== CTTN (Src substrate cortactin) in Macaca mulatta ==

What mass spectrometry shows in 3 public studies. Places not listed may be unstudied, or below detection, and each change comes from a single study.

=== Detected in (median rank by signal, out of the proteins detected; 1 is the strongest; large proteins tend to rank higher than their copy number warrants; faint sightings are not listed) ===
- aortic arch  #350 of 4800 (1 study)
- skin of back  #370 of 5300 (1 study)
- supramarginal gyrus  #410 of 6200 (1 study)
- primary visual cortex  #190 of 1200 (1 study)
- stomach  #550 of 6600 (1 study)
- carotid artery  #470 of 4500 (1 study)
- hippocampus  #540 of 5800 (1 study)
- frontal pole  #560 of 6000 (1 study)
- cecum  #600 of 6500 (1 study)
- femoral artery  #470 of 3500 (1 study)
- entorhinal cortex  #320 of 1300 (1 study)
- adrenal gland  #750 of 7100 (1 study)
- lung  #720 of 6200 (1 study)
- superior temporal gyrus  #710 of 6000 (1 study)
- uterus  #670 of 4800 (1 study)
- duodenum  #780 of 5900 (1 study)
- kidney  #780 of 5900 (1 study)
- ovary  #730 of 4400 (1 study)
- pituitary gland  #970 of 7200 (1 study)
- fallopian tube  #1000 of 6400 (1 study)
- thyroid gland  #930 of 5000 (1 study)
- femoral vein  #790 of 3300 (1 study)
- facial skin  #840 of 3400 (1 study)
- hypothalamus  #1200 of 6100 (1 study)
- pancreas  #1200 of 5300 (1 study)
- ileocecum  #1400 of 5300 (1 study)
- thymus  #1600 of 6800 (1 study)
- liver  #1400 of 4900 (1 study)
- dorsolateral prefrontal cortex  #730 of 1100 (1 study)
- spleen  #1800 of 6400 (1 study)
- heart  #1700 of 3300 (1 study)

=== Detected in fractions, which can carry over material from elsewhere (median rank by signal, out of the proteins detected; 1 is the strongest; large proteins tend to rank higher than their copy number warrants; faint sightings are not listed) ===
- prefrontal cortex, heat-stable fraction  #19 of 1200 (1 study)